== rab GDP dissociation inhibitor beta-like (XP_017281856.1) in Kryptolebias marmoratus ==

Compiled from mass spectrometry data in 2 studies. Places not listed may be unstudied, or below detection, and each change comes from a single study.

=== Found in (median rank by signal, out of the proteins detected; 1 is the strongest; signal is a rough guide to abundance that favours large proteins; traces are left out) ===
• gonad: no. 120 of 370 (1 study)
• brain: no. 310 of 810 (1 study)
• forebrain: no. 810 of 1200 (1 study)